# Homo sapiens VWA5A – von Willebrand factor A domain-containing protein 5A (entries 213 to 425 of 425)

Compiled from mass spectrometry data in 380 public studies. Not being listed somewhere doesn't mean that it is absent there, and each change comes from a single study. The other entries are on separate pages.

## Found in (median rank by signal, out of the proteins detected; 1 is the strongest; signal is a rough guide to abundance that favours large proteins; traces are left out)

vertebra; no. 3000 of 5700 (1 study)
coronary artery smooth muscle cells; no. 2600 of 4000 (1 study)
DAOY cells; no. 3400 of 7000 (1 study)
LS180 cells; no. 4200 of 11000 (1 study)
double-positive cells; no. 3100 of 5800 (1 study)
cerebral cortex; no. 3100 of 5600 (3 studies, 2800 to 3200)
pelvis; no. 3000 of 5400 (1 study)
embryonic stem cells; no. 3700 of 8100 (4 studies, 3100 to 4500)
liver; no. 3200 of 6100 (5 studies, 2400 to 3900)
naive T cells; no. 3100 of 5400 (1 study)
HCC1937 cells; no. 2600 of 4100 (1 study)
brain microvascular endothelial cells; no. 3000 of 5300 (3 studies, 3000 to 4500)
MDA-MB-231 cells; no. 2900 of 4900 (4 studies, 2400 to 5400)
iPSC-derived myoblasts; no. 3200 of 5700 (1 study)
monocyte-derived mature dendritic cells (Homo sapiens with Human alphaherpesvirus 2); no. 2700 of 3900 (1 study)
K562 cells; no. 3700 of 7700 (6 studies, 870 to 5100)
MV4-11 cells; no. 3700 of 7400 (1 study)
iPSC-derived cardiac cells; no. 3600 of 6800 (1 study)
NCI-H2030 cells; no. 3300 of 5600 (2 studies, 2400 to 4100)
retinal pigment epithelium; no. 3700 of 7100 (1 study)
neural stem cells; no. 4000 of 8400 (2 studies, 3600 to 4400)
temporal cortex; no. 2900 of 4300 (1 study)
iPSC-derived cardiomyocyte differentiation culture; no. 2900 of 4400 (1 study)
medulloblastoma; no. 4000 of 8200 (1 study)
HFFF-TERT fibroblasts (Homo sapiens with Human betaherpesvirus 5); no. 3500 of 6200 (1 study)
TEX cells; no. 3700 of 6800 (1 study)
cultured adipocytes; no. 3500 of 6000 (1 study)
medulloblastoma tumor; no. 4100 of 8300 (1 study)
cardiac organoids; no. 3300 of 5100 (2 studies, 2500 to 4000)
Burkitt lymphoma tumor; no. 3200 of 4900 (1 study)
right atrium; no. 3400 of 5300 (1 study)
left atrium; no. 3400 of 5300 (1 study)
induced hepatocytes; no. 3600 of 5900 (1 study)
SUM159PT cells; no. 3400 of 5300 (1 study)
HPAF-II cells; no. 3400 of 4900 (1 study)
neural progenitor cells; no. 3700 of 5700 (1 study)
memory T cells; no. 3700 of 5500 (1 study)
THP-1 macrophages; no. 3900 of 6300 (2 studies, 3500 to 4400)
SK-N-BE(2) cells; no. 4400 of 7600 (1 study)
iPSC-derived endothelial cells; no. 4100 of 6700 (1 study)
skin tumor; no. 4000 of 6500 (1 study)
trophectoderm-like cells; no. 4700 of 8600 (1 study)
Huh7 cells; no. 4700 of 8600 (2 studies, 2700 to 6600)
THP-1 macrophages (Homo sapiens with Vaccinia virus); no. 4300 of 7200 (1 study)
cancer cell lines; no. 4200 of 6600 (1 study)
osteoblasts; no. 4400 of 7100 (1 study)
cultured cancer cells; no. 4800 of 8300 (1 study)
UT-7 cells; no. 4000 of 5900 (1 study)
differentiated neural progenitor cells; no. 4100 of 5900 (1 study)
TT cells; no. 4800 of 8100 (1 study)
T-ALL cells; no. 4700 of 7500 (1 study)
mesenchymal stem cells; no. 4500 of 6900 (2 studies, 3800 to 5300)
PSN1 cells; no. 5200 of 8900 (1 study)
MIA PaCa-2 cells; no. 4600 of 7000 (1 study)
NCI-H929 cells; no. 5200 of 8500 (1 study)
SK-MEL-28 cells; no. 6000 of 11000 (1 study)
cholangiocytes; no. 5000 of 7500 (1 study)
leukemic stem/progenitor cells; no. 5300 of 7800 (1 study)
D283 Med cells; no. 5900 of 9600 (1 study)
U2OS cells; no. 6000 of 9300 (2 studies, 5100 to 6900)
NCI-H1975 cells; no. 5500 of 7900 (1 study)
ARPE-19 cells; no. 5800 of 8300 (1 study)

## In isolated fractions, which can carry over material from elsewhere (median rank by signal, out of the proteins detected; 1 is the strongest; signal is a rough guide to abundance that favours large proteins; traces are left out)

nasal epithelial cells, mucus; no. 680 of 4000 (1 study)
bronchial epithelial cells, mucus; no. 750 of 4000 (1 study)
spinal cord, synaptoneurosomes; no. 1600 of 5500 (1 study)
engineered vascular tissue, soluble extract; no. 2400 of 8100 (1 study)

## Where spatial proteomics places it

cytoplasm; MRC-5 cells, fibroblasts
cytosol; HFFF2 cells, SGBS adipocytes, iPSC-CMs

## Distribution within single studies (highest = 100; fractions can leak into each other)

ABC-1 cells 100, RERF-LC-KJ cells 30
HCC70 cells 100, HCC1187 cells 71, HCC1954 cells 49, HCC1937 cells 41, down to LCC2 cells 20
BT-20 cells 100, HCC1419 cells 14, T47D cells 13, HCC1143 cells 11, down to MCF7 cells 8
HCC2157 cells 100, MDA-MB-231 cells 47, SUM185PE cells 22, HCC1937 cells 19, down to HCC1599 cells 17
induced pluripotent stem cells 100, HT-29 cells 9, RKO cells 8
embryoid bodies 100, embryonic stem cells 63, foreskin fibroblasts 48
HEL92.1.7 cells 100, UT-7 cells 47, MM1 cells 38, SET-2 cells 35, down to EOL-1 cells 7

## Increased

prototypic OROV BeAn infection vs mock — brain organoids derived from human induced pluripotent stem cells — 1.5-fold (n=3)
novel reassortant OROV infection vs mock — brain organoids derived from human induced pluripotent stem cells — 1.5-fold (n=3)
hESC-macrophage engraftment vs no macrophages, day 3 — engineered cardiac microtissues from human embryonic stem cell-derived cardiomyocytes and fibroblasts — 2-fold (n=7)
hESC-macrophage engraftment vs no macrophages, day 14 — engineered cardiac microtissues from human embryonic stem cell-derived cardiomyocytes and fibroblasts — 1.8-fold (n=9)
tazemetostat vs DMSO, wild-type HIV-1 infection — human CD4+ T cells infected in vitro with wild-type HIV-1 — 2-fold (n=6)
covalent PIN1 inhibitor CL41 vs DMSO — cultured human cells — 1.4-fold (n=2)
covalent PIN1 inhibitor CL71 vs DMSO — cultured human cells — 1.3-fold (n=2)
embryoid body differentiation vs undifferentiated stem cells — embryoid bodies differentiated from human HS980 embryonic stem cells vs human HS980 embryonic stem cells — 1.6-fold (n=3)
neoplastic parenchyma vs histologically healthy acinar parenchyma — microdissected parenchymal regions of pancreas from pancreatic ductal adenocarcinoma patients — 1.7-fold (n=9)
cerebral amyloid angiopathy vs non-demented controls (Braak 0-3) — frontal cortex tissue homogenates from human donors — 1.6-fold (n=5)
YRDC knockdown vs control knockdown, both in high threonine medium — human GSC456 glioblastoma stem cells — 1.5-fold (n=4)
14 days on 2D polystyrene vs day 0 — CD34-positive hematopoietic stem cells from mobilized peripheral blood of healthy donors, expanded in vitro — 3.3-fold (n=4)
14 days on 3D PDMS scaffolds vs day 0 — CD34-positive hematopoietic stem cells from mobilized peripheral blood of healthy donors, expanded in vitro — 4.4-fold (n=4)
HNF4A DNA-binding domain deletion vs wild type, at day 9 — hepatic progenitor cells (day 9 of differentiation) derived from human embryonic stem cells — 2.1-fold (n=4)
day 7 vs day 0 of differentiation — human imBMEP-A immortalized bone marrow erythroid progenitor cells — quantified only in Day 7 (n=8)
replicative senescent vs proliferative, both ATP-supplemented — NP-40-insoluble fraction of human IMR90 lung fibroblasts — 1.6-fold (n=4)
serum starvation (0.01% FBS, 1 day) vs complete medium — proliferative early-passage human IMR90 lung fibroblasts — 4.3-fold (n=3)
induced hepatocytes vs iPSCs, both control — induced hepatocytes differentiated from human iPSCs in culture vs human induced pluripotent stem cells — 3-fold (n=5)
Ngn2-induced neurons (18 days) vs hiPSCs — human hiPSC-derived Ngn2-induced neurons vs human hiPSCs — 2-fold (n=2)
day 1 vs day 0 of neuronal differentiation — H9 human embryonic stem cells differentiating into induced neurons by NGN2 induction — 1.4-fold (n=2)
day 2 vs day 0 of neuronal differentiation — H9 human embryonic stem cells differentiating into induced neurons by NGN2 induction — 1.3-fold (n=2)
day 4 vs day 0 of neuronal differentiation — H9 human embryonic stem cells differentiating into induced neurons by NGN2 induction — 1.3-fold (n=2)
day 8 vs day 0 of neuronal differentiation — H9 human embryonic stem cells differentiating into induced neurons by NGN2 induction — 1.3-fold (n=2); this study has 2 more such comparisons
9 days of differentiation vs undifferentiated iPSCs — human iPSC-derived NGN2-induced glial-free excitatory neurons (igNeurons) differentiated from iPSCs — 3.2-fold (n=3)
day 15 vs day 9 of differentiation — human iPSC-derived NGN2-induced glial-free excitatory neurons (igNeurons) differentiated from iPSCs — 1.9-fold (n=3)
day 40 neurons vs undifferentiated iPSCs — human iPSC-derived NGN2-induced glial-free excitatory neurons (igNeurons) differentiated from iPSCs — 11-fold (n=3)
day 7 of neuronal induction vs undifferentiated iPSCs — human iPSC-derived cells carrying doxycycline-inducible NGN2, cultured feeder-free — 1.7-fold (n=3)
day 14 of neuronal induction vs undifferentiated iPSCs — human iPSC-derived cells carrying doxycycline-inducible NGN2, cultured feeder-free — 2.7-fold (n=3)
iPSC 201B7 vs parental dermal fibroblasts — human induced pluripotent stem cells 201B7 vs human dermal fibroblasts HDF1388 in culture — 2.5-fold (n=3)
day 17 of differentiation vs day 0 — human induced pluripotent stem cells differentiated into keratinocytes in culture — 2.3-fold (n=5)
day 9 of differentiation vs day 0 iPSCs — human Ff-I01 iPSCs differentiated into hepatocyte-like cells in 2D culture — 1.4-fold (n=3)
apical-out suspension culture vs Matrigel culture, both in differentiation medium for 6 days — human jejunal enteroids derived from adult stem cells — 1.9-fold (n=4)
PMA vs untreated, in SNORD98-inactivated cells — human K562 cells with SNORD98 gene inactivated — quantified only in SNORD98 KO PMA (n=4)
PMA vs untreated, in SNORD91A-inactivated cells — human K562 cells with SNORD91A gene inactivated — quantified only in SNORD91A KO PMA (n=4)
imatinib-resistant ImR vs parental K562, both drug-free — human K562 chronic myeloid leukemia cells and their imatinib-resistant derivative ImR — 1.5-fold (n=4)
imatinib vs untreated in K562 — human K562 chronic myeloid leukemia cells and their imatinib-resistant derivative ImR — 1.4-fold (n=4)
differentiation day 1 (24 h) vs proliferating myoblasts (day -1) — immortalized human KM155C25 skeletal muscle satellite cells — 1.5-fold (n=3)
differentiation day 2 (48 h) vs proliferating myoblasts (day -1) — immortalized human KM155C25 skeletal muscle satellite cells — 1.8-fold (n=3)
differentiation day 3 (72 h) vs proliferating myoblasts (day -1) — immortalized human KM155C25 skeletal muscle satellite cells — 2.7-fold (n=3)
differentiation day 4 (96 h) vs proliferating myoblasts (day -1) — immortalized human KM155C25 skeletal muscle satellite cells — 3.6-fold (n=3)
lymphocyte-rich hepatocellular carcinoma vs adjacent normal tissue — formalin-fixed paraffin-embedded liver tissue from patients with hepatocellular carcinoma — 1.9-fold (n=13)
compound T (48 h) vs DMSO — human LNCaP cells — 2.2-fold (n=3)
day 15 of differentiation vs day 0, wild type — human LUHMES cells differentiated towards neurons in culture — quantified only in WT day 15 (n=3)
M1 macrophages vs monocytes — monocyte-derived myeloid cells from healthy human blood donors vs monocytes from healthy human blood donors — 3.2-fold (n=3)
M2 macrophages vs monocytes — monocyte-derived myeloid cells from healthy human blood donors vs monocytes from healthy human blood donors — 3.6-fold (n=3)
cisplatin-resistant vs cisplatin-sensitive — human MDA-MB-231 triple-negative breast cancer cells — 1.9-fold (n=3)
IGF1 supplementation vs none, day 5 of differentiation — primary human myotubes differentiated in culture from skeletal muscle myoblasts in serum-free medium — 2.9-fold (n=4)
IGF1 supplementation vs none, day 7 of differentiation — primary human myotubes differentiated in culture from skeletal muscle myoblasts in serum-free medium — 3.4-fold (n=4)
IGF1 supplementation vs none, day 8 of differentiation — primary human myotubes differentiated in culture from skeletal muscle myoblasts in serum-free medium — 4.9-fold (n=4)
IGF1 supplementation vs none, day 9 of differentiation — primary human myotubes differentiated in culture from skeletal muscle myoblasts in serum-free medium — 3.4-fold (n=4); this study has 3 more such comparisons
pancreatic ductal adenocarcinoma vs normal — formalin-fixed paraffin-embedded pancreas tissue from people — 1.9-fold (n=9)
day 3 vs day 0 of neuronal induction, 2D culture — human ReNcell neural stem cells differentiated into neurons — 2.7-fold (n=2)
day 8 vs day 0 of neuronal induction, 2D culture — human ReNcell neural stem cells differentiated into neurons — 3.8-fold (n=2)
day 18 vs day 0 of neuronal induction, 2D culture — human ReNcell neural stem cells differentiated into neurons — 3.1-fold (n=2)
day 3 vs day 0 of neuronal induction, 3D culture — human ReNcell neural stem cells differentiated into neurons — 1.3-fold (n=2)
day 8 vs day 0 of neuronal induction, 3D culture — human ReNcell neural stem cells differentiated into neurons — 1.4-fold (n=2)
CTCF degradation by IAA (24 h) vs untreated — human SEM B-cell acute lymphoblastic leukemia cells carrying an auxin-inducible degron on CTCF — 1.6-fold (n=3)
CTCF degradation by IAA (48 h) vs untreated — human SEM B-cell acute lymphoblastic leukemia cells carrying an auxin-inducible degron on CTCF — 2.2-fold (n=3)
abrocitinib 4 weeks vs before treatment, lesional skin — skin tape strips from adults with moderate-to-severe atopic dermatitis, abrocitinib arm — 1.6-fold (n=11)
semantic dementia vs non-demented controls — laser-microdissected grey matter of temporal cortex from human post-mortem brain — 1.6-fold (n=22)
early-onset Alzheimer's disease vs age-matched cognitively unimpaired younger controls — post-mortem middle temporal lobe grey matter from human donors — 1.8-fold (n=11)
PMA-differentiated M0 macrophages vs undifferentiated THP-1 monocytes — PMA-differentiated human THP-1 macrophages vs human THP-1 cells — 5.3-fold (n=3)

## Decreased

osteogenic induction for 14 days vs growth medium (day 0), mock control cells — human ASC/TERT1 adipose-derived mesenchymal stem cells carrying an empty vector — 5.2-fold (n=3)
EBV infection (2 days) vs uninfected — primary B cells isolated from human peripheral blood and cultured — 2.2-fold (n=3)
EBV infection (4 days) vs uninfected — primary B cells isolated from human peripheral blood and cultured — 5.4-fold (n=3)
EBV infection (7 days) vs uninfected — primary B cells isolated from human peripheral blood and cultured — 5.2-fold (n=3)
EBV infection (14 days) vs uninfected — primary B cells isolated from human peripheral blood and cultured — 4.9-fold (n=3)
EBV infection (28 days) vs uninfected — primary B cells isolated from human peripheral blood and cultured — 5.6-fold (n=3)
SARS-CoV-2 infection vs mock, both vehicle-treated — primary normal human bronchial epithelial cells (NHBE) grown in culture — 1.9-fold (n=6)
alpha variant SARS-CoV-2 (7 days) vs not infected — human Calu-3 lung adenocarcinoma cells — 1.4-fold (n=3)
primary colorectal cancer tumour vs normal colon tissue — formalin-fixed paraffin-embedded tissue from colorectal cancer patients — 1.9-fold (n=16)
colorectal cancer tumor vs adjacent normal tissue — colon tissue from colorectal cancer patients — 1.7-fold (n=45)
colorectal cancer vs adenoma — colorectal carcinoma tissue vs colorectal adenoma tissue — 2.2-fold (n=30)
toxic epidermal necrolysis vs healthy skin — pan-cytokeratin-positive keratinocytes laser-microdissected from FFPE skin biopsies of people — 1.8-fold (n=5)
STIL vs FOXJ1-negative epithelium — laser-microdissected epithelial cells from human fallopian tube lesions and high-grade serous carcinoma — 1.8-fold (n=8)
p53 signature vs FOXJ1-negative epithelium — laser-microdissected epithelial cells from human fallopian tube lesions and high-grade serous carcinoma — 1.8-fold (n=5)
BRG1 knockout after 8 months vs early time point — human HCT116 colorectal cancer cells — 1.9-fold (n=2)
replicative senescent vs proliferative cells — human IMR90 lung fibroblasts — 1.6-fold (n=4)
replicative senescence vs proliferative cells — human IMR90 lung fibroblasts — 2-fold (n=4)
replicative senescence vs proliferative — human IMR90 lung fibroblasts — 1.7-fold (n=4)
replicative senescence vs proliferative, both treated with 8 uM Bortezomib for 4 h — human IMR90 lung fibroblasts — 1.8-fold (n=4)
aneurysm tissue without thrombus vs control aorta — infrarenal abdominal aorta tissue from human adults — 6.1-fold (n=5)
day 60 vs day 5 of maturation, wild type — human iPSC-derived cardiomyocytes — 2.2-fold (n=3)
passage 0 vs day 17 of differentiation — human induced pluripotent stem cells differentiated into keratinocytes in culture — 2.2-fold (n=5)
IFNγ plus LPS (48 h) vs untreated — macrophages differentiated from human induced pluripotent stem cells — 1.6-fold (n=3)
day 3 of neuronal differentiation vs undifferentiated iPSCs — human KOLF2.1J iPSCs differentiated into neurons in culture — 2.2-fold (n=5)
day 7 of neuronal differentiation vs undifferentiated iPSCs — human KOLF2.1J iPSCs differentiated into neurons in culture — 5.5-fold (n=5)
day 10 of neuronal differentiation vs undifferentiated iPSCs — human KOLF2.1J iPSCs differentiated into neurons in culture — 3.4-fold (n=5)
day 14 of neuronal differentiation vs undifferentiated iPSCs — human KOLF2.1J iPSCs differentiated into neurons in culture — 2.5-fold (n=5)
day 21 of neuronal differentiation vs undifferentiated iPSCs — human KOLF2.1J iPSCs differentiated into neurons in culture — 1.8-fold (n=5)
day 3 vs day 0 of doxycycline-induced NGN3 differentiation — human NGN3-inducible iPSC-derived neurons (NGN3m line) differentiated in culture — 3.4-fold (n=3)
day 5 vs day 0 of doxycycline-induced NGN3 differentiation — human NGN3-inducible iPSC-derived neurons (NGN3m line) differentiated in culture — quantified only in Day 0 (n=3)
HSV-1 (MOI 0.1, 5 days) vs mock infection — human iPSC-derived (KOLF2.1J) neurons differentiated for 21 days — 1.6-fold (n=3)
HSV-1 (MOI 1, 5 days) vs mock infection — human iPSC-derived (KOLF2.1J) neurons differentiated for 21 days — 1.7-fold (n=3)
day 17 of differentiation vs day 0 iPSCs — human Ff-I01 iPSCs differentiated into hepatocyte-like cells in 2D culture — 3.1-fold (n=2)
day 21 of differentiation vs day 0 iPSCs — human Ff-I01 iPSCs differentiated into hepatocyte-like cells in 2D culture — 1.7-fold (n=3)
LIN28A overexpression vs empty vector — human K562 cells stably transduced with a lentiviral vector — 1.3-fold (n=3)
squamous cell carcinoma vs adenocarcinoma — early-stage non-small cell lung cancer tumours — 1.4-fold (n=32)
large cell carcinoma vs adenocarcinoma — early-stage non-small cell lung cancer tumours — 1.4-fold (n=22)
large cell neuroendocrine carcinoma vs adenocarcinoma — early-stage non-small cell lung cancer tumours — 1.3-fold (n=10)
day 120 vs day 40 in hSYN1::dTomato+ neurons — hSYN1::dTomato-positive cells FACS-sorted from telencephalic organoids grown from human H9 dual reporter stem cells — 2.3-fold (n=3)
day 59 duct-like organoids vs day 13 pancreatic progenitors — pancreatic cells differentiated in vitro from human embryonic stem cell line HUES8 — 2.2-fold (n=3)
signet ring carcinoma cells vs non-cancerous epithelial cells — laser-microdissected cells from formalin-fixed prostate tissue of a patient with signet ring cell carcinoma — 2.6-fold (n=3)
48 h after enzymatic dissociation vs undissociated monolayer — human induced pluripotent stem cell-derived retinal pigment epithelium monolayers — 1.3-fold (n=3)
rosiglitazone vs DMSO (8 days) — in vitro differentiated human SGBS adipocytes — 1.7-fold (n=3)

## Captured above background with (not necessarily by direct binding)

APEX2-ULK1 wild type vs APEX2 alone, both tethered to mitochondria — APEX2 proximity-labelling streptavidin pull-downs from human U2OS Flp-In T-REx cells expressing mitochondria-anchored FRB-FIS1 — quantified only in ULK1 wild-type (n=3)

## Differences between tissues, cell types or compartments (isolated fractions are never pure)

nucleus vs cytosol, resting cells — Homo sapiens CD4+ T cells — 3.8-fold lower (n=3)
membrane/organelle fraction vs cytosol, resting cells — Homo sapiens CD4+ T cells — 2.9-fold lower (n=3)
isolated cerebral vessels vs bulk cortical tissue — cortical brain tissue of healthy adult humans — 3.3-fold lower (n=4)
fibroblasts vs iPSCs — Homo sapiens — 1.7-fold lower (n=3)
foreskin fibroblasts vs H9 embryonic stem cells — Homo sapiens — 1.4-fold lower (n=3)
HT-29 cells vs iPSCs — Homo sapiens — 11-fold lower (n=3)
CD44-negative GLAST-negative oligodendrocyte-like cells vs CD44-positive GLAST-positive astrocyte-like cells — sorted cells of the IDH1-mutant astrocytoma-derived line LGG275 after growth factor withdrawal — 2.7-fold lower (n=3)
nucleus vs cytosol — human neural stem cells — 1.7-fold lower (n=4)
hSYN1::dTomato+ neurons vs SOX2::EGFP+ progenitors at day 40 — Homo sapiens — 1.8-fold higher (n=3)
islets vs exocrine tissue, non-pregnant — Homo sapiens — 2.2-fold higher (n=6)
RKO cells vs iPSCs — Homo sapiens — 12-fold lower (n=3)
fibroblast-like synoviocytes vs mesenchymal stromal cells — Homo sapiens — 25-fold higher (n=5)
extracellular vesicles vs whole cell lysate — Homo sapiens trophectoderm stem cells — 1.9-fold higher (n=6)

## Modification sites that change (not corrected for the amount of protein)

S294 phosphorylation (O00534): SCF (8 min) vs untreated — human skin-derived mast cells cultured from skin — quantified only in SCF 8 min (n=3)
S294 phosphorylation (O00534): SCF (30 min) vs untreated — human skin-derived mast cells cultured from skin — quantified only in SCF 30 min (n=3)
S294 phosphorylation (O00534): SCF (8 min) vs untreated — human skin-derived mast cells cultured from foreskin tissue — quantified only in SCF 8 min (n=3)
S294 phosphorylation (O00534): SCF (30 min) vs untreated — human skin-derived mast cells cultured from foreskin tissue — quantified only in SCF 30 min (n=3)
S634 phosphorylation (O00534): 10% serum (10 min) vs untreated — human cardiac myocytes (HCM) in culture — 3.2-fold higher (n=4)
S634 phosphorylation (O00534): 10% serum (10 min) vs untreated — human ML-1 cells — 5.6-fold higher (n=4)
S634 phosphorylation (O00534): SCF (8 min) vs untreated — human skin-derived mast cells cultured from skin — 10-fold higher (n=3)
S634 phosphorylation (O00534): SCF (30 min) vs untreated — human skin-derived mast cells cultured from skin — 8.1-fold higher (n=3)
S634 phosphorylation (O00534): SCF (8 min) vs untreated — human skin-derived mast cells cultured from foreskin tissue — 10-fold higher (n=3)
S634 phosphorylation (O00534): SCF (30 min) vs untreated — human skin-derived mast cells cultured from foreskin tissue — 8.1-fold higher (n=3)
S673 phosphorylation (O00534): SCF (8 min) vs untreated — human skin-derived mast cells cultured from skin — 9-fold higher (n=3)
S673 phosphorylation (O00534): SCF (30 min) vs untreated — human skin-derived mast cells cultured from skin — 2.8-fold higher (n=3)
S673 phosphorylation (O00534): SCF (8 min) vs untreated — human skin-derived mast cells cultured from foreskin tissue — 9-fold higher (n=3)
S673 phosphorylation (O00534): SCF (30 min) vs untreated — human skin-derived mast cells cultured from foreskin tissue — 2.8-fold higher (n=3)
T504 phosphorylation (O00534): 10% serum (10 min) vs untreated — human cardiac myocytes (HCM) in culture — 12-fold lower (n=4)
T544 phosphorylation (O00534): SCF (8 min) vs untreated — human skin-derived mast cells cultured from skin — 1.6-fold lower (n=3)
T544 phosphorylation (O00534): SCF (30 min) vs untreated — human skin-derived mast cells cultured from skin — 1.9-fold lower (n=3)
T544 phosphorylation (O00534): SCF (8 min) vs untreated — human skin-derived mast cells cultured from foreskin tissue — 1.6-fold lower (n=3)
T544 phosphorylation (O00534): SCF (30 min) vs untreated — human skin-derived mast cells cultured from foreskin tissue — 1.9-fold lower (n=3)